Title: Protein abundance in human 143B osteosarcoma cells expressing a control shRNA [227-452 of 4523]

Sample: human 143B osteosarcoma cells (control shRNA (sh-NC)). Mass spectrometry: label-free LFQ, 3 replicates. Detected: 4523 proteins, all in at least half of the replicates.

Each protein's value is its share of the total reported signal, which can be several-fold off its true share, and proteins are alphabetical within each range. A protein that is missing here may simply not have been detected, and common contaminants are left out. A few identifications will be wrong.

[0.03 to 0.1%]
- ABLIM1
- ACLY
- ACO2
- ACTR3
- AIMP1
- AK2
- AKAP12
- ANP32A
- ANP32B
- ANP32E
- ANPEP
- API5
- ARF3/ARF1
- ARF4
- ARPC2
- ARPC4
- ATAD3A
- ATP1A1
- ATP2A2
- ATP5F1C
- ATP5F1D
- ATP5PD
- BANF1
- BCCIP
- BSG
- BTF3
- BZW1
- CACYBP
- CANX
- CAPZA1
- CAV1
- CCT3
- CCT4
- CCT7
- CD44
- CDK1
- CKAP4
- CKB
- CLTC
- CLUH
- CNDP2
- COPS2
- COTL1
- COX4I1
- COX5B
- CS
- CSRP1
- CTPS1
- DARS1
- DAZAP1
- DBI
- DDT/DDTL
- DDX1
- DDX21
- DDX39B
- DDX5
- DEK
- DHX9
- DPYSL2
- DSTN
- DUT
- EFHD2
- EIF2S1
- EIF2S2
- EIF2S3/EIF2S3B
- EIF3B
- EIF3E
- EIF3F
- EIF4A3
- EIF4B
- EIF4H
- EIF5
- EPRS1
- ERH
- ERP29
- EZR
- FBL
- FEN1
- FKBP4
- FLNB
- G3BP1
- GART
- GIT2
- GLO1
- GMFB
- GNAI2
- GNB1
- GOT1
- GOT2
- GRPEL1
- GSTM3
- GSTO1
- H2AX/H2AC1
- HMBS
- HNRNPH3
- HSPA12A
- HSPA4
- HSPB1
- HSPH1
- IMMT
- IMPDH2
- ITGB1
- KHSRP
- KPNA2
- LMAN1
- LMNB1
- LRPPRC
- LRRC59
- MAT2A
- MRPL13
- MTHFD1
- MYBBP1A
- MYH14
- MYL6
- MYO1C
- NAMPT
- NARS1
- NDUFA8
- NNT
- NONO
- NUCKS1
- NUDC
- NUDT21
- NUP93
- OLA1
- P4HB
- PDIA4
- PDIA6
- PFAS
- PFN2
- PGD
- PHB1
- PLEC
- PLIN3
- POLA1
- PPP1CA
- PPP2R1A
- PRDX6
- PRKCSH
- PRKDC
- PRPF8
- PSAT1
- PSMA3
- PSMA4
- PSMB1
- PSMC1
- PSMC2
- PSMC3
- PSMC6
- PSME1
- PTGES3
- PYGB
- RAB7A
- RAC1/RAC3
- RANBP1
- RAP1B/RAP1BL
- RARS1
- RBBP4
- RBMX
- RHOA
- RPL10
- RPL11
- RPL13A
- RPL26L1
- RPL27
- RPL28
- RPL36
- RPL36A
- RPL37A
- RPL9
- RPS14
- RPS21
- RPS27
- RPS27A/UBC
- RPS5
- RPS8
- RPSA/RPSA2
- RRM1
- RUVBL1
- RUVBL2
- S100A10
- S100A13
- S100A16
- SARS1
- SFXN1
- SHMT2
- SLC1A5
- SLIRP
- SNRNP70
- SNRPA
- SNRPB/SNRPN
- SNRPE
- SRBD1
- SRSF1
- SRSF2
- SRSF7
- SSB
- ST13/ST13P5
- STIP1
- STMN1
- STRAP
- SUB1
- TAGLN3
- TALDO1
- TANC1
- TARS1
- TBC1D10A
- TBCA
- TFG
- TLN1
- TMED10
- TNPO1
- TOMM34
- TPD52L2
- TUBB2A
- TUBB6
- TXNDC5
- UBE2V1
- UQCR10
- UQCRC1
- VAPA
- VCL
- WARS1
- WDR1
- XRCC5
- YWHAQ